**Ndufa13 (NADH dehydrogenase [ubiquinone] 1 alpha subcomplex subunit 13), Rattus norvegicus [D3ZE15]**

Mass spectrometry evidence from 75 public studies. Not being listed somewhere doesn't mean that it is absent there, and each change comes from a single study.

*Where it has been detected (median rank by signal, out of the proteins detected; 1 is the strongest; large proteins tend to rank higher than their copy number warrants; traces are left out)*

- kidney tubules	rank 120 of 5900 (1 study)
- glomerulus	rank 150 of 6200 (1 study)
- cerebellar white matter	rank 170 of 4900 (1 study)
- heart left ventricle	rank 140 of 3000 (6 studies, 78 to 390)
- cerebellum molecular layer	rank 200 of 5100 (1 study)
- heart	rank 170 of 3200 (8 studies, middle half 120 to 230)
- cerebral cortex	rank 200 of 3900 (1 study)
- atrial cardiomyocytes	rank 230 of 4400 (1 study)
- kidney	rank 290 of 6200 (4 studies, 270 to 590)
- skeletal muscle	rank 290 of 3400 (1 study)
- plantaris muscle	rank 180 of 1100 (1 study)
- tibialis anterior muscle	rank 140 of 640 (1 study)
- INS-1E cells	rank 580 of 10000 (1 study)
- brain	rank 360 of 3300 (5 studies, 240 to 840)
- submandibular gland	rank 430 of 4700 (1 study)
- spinal dorsal horn	rank 290 of 1700 (1 study)
- spinal cord	rank 630 of 6700 (2 studies, 360 to 900)
- hippocampus	rank 550 of 4400 (9 studies, middle half 540 to 900)
- cardiomyocytes	rank 540 of 4000 (3 studies, 240 to 1100)
- frontal cortex	rank 790 of 6700 (1 study)
- medial amygdala	rank 670 of 4500 (1 study)
- neocortex	rank 610 of 3300 (1 study)
- primitive heart tube	rank 900 of 7100 (1 study)
- primary hepatocytes	rank 500 of 2200 (1 study)
- nucleus accumbens	rank 860 of 5900 (2 studies, 560 to 1200)
- liver	rank 690 of 3500 (6 studies, 490 to 1400)
- lung	rank 1100 of 7600 (2 studies, 570 to 1500)
- trigeminal ganglion	rank 860 of 4800 (1 study)
- bone marrow mesenchymal stromal cells	rank 1100 of 7300 (1 study)
- RCS cells	rank 750 of 3400 (1 study)
- testis	rank 930 of 4400 (2 studies, 770 to 1100)
- cortical neurons	rank 830 of 3300 (2 studies, 430 to 1200)
- heart primordium	rank 1300 of 7200 (1 study)
- neurointermediate lobe of pituitary	rank 1300 of 7000 (1 study)
- cultured neuronal cells	rank 1500 of 6300 (1 study)
- colon	rank 840 of 1800 (1 study)
- cardiac fibroblasts	rank 1100 of 2800 (1 study)
- NR8383 cells	rank 1600 of 6000 (1 study)
- medial prefrontal cortex	rank 1600 of 4500 (1 study)
- ovary	rank 1200 of 2400 (1 study)
- PC12 cells	rank 1800 of 3600 (1 study)
- astrocytes	rank 1800 of 3700 (1 study)
- INS-1 cells	rank 2400 of 5000 (1 study)
- thymus	rank 2300 of 3800 (1 study)

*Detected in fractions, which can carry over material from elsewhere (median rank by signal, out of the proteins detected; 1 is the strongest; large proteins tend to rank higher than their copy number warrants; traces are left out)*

- right ventricle, mitochondria	rank 77 of 2500 (1 study)
- hippocampus, synaptosomes	rank 160 of 2100 (1 study)
- INS-1E cells, nucleus	rank 350 of 9300 (1 study)
- INS-1E cells, membranes	rank 520 of 9300 (1 study)
- frontal cortex, synaptosomes	rank 500 of 6700 (1 study)
- striatum, membranes	rank 320 of 2400 (1 study)
- kidney, mitochondria	rank 190 of 810 (1 study)
- hippocampus, synaptoneurosomes	rank 440 of 3800 (1 study)
- liver, microsomes	rank 620 of 5400 (1 study)

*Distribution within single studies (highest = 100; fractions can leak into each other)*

- kidney 100, skeletal muscle 74, testis 14, lung 9
- kidney 100, brain 95, liver 53, testis 31
- tumor cell spheroids 100, microvascular fragment spheroids 71, angiotumoroids 22
- fractions of INS-1E cells: nucleus 100, membranes 40, whole 31, cytoplasm 1

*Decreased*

- angiotumoroid (tumor cells plus microvascular fragments) vs tumor cell spheroid — angiotumoroids of primary rat breast tumor cells co-cultured with adipose-derived microvascular fragments in low-attachment culture vs spheroids of primary rat breast tumor cells grown in low-attachment culture — 4.6x (n=4)
- angiotumoroid (tumor cells plus microvascular fragments) vs microvascular fragment spheroid — angiotumoroids of primary rat breast tumor cells co-cultured with adipose-derived microvascular fragments in low-attachment culture vs spheroids of rat adipose-derived microvascular fragments grown in low-attachment culture — 3.2x (n=4)
- myocardial infarction vs sham operation, 15 days after operation — heart tissue of rats — 1.5x (n=3)

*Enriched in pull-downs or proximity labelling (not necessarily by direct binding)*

- PDE2A2-mCherry pull-down vs mCherry alone — RFP-Trap pull-downs from neonatal rat ventricular myocytes — quantified only in PDE2A2 bait (n=3)

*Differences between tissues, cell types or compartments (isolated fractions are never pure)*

- brain vs liver — Rattus norvegicus — 1.8x higher (n=3)
- cardiac fibroblasts vs cardiomyocytes — Rattus norvegicus — 3.2x lower (n=3)
- cytoplasm vs total lysate — Rattus norvegicus INS-1E cells — 87x lower (n=3)
- nucleus vs total lysate — Rattus norvegicus INS-1E cells — 2.9x higher (n=3)
- kidney vs liver — Rattus norvegicus — 1.8x higher (n=3)
- lung vs kidney — Rattus norvegicus — 12x lower (n=4)
- testis vs kidney — Rattus norvegicus — 6.8x lower (n=4)
- testis vs liver — Rattus norvegicus — 1.7x lower (n=3)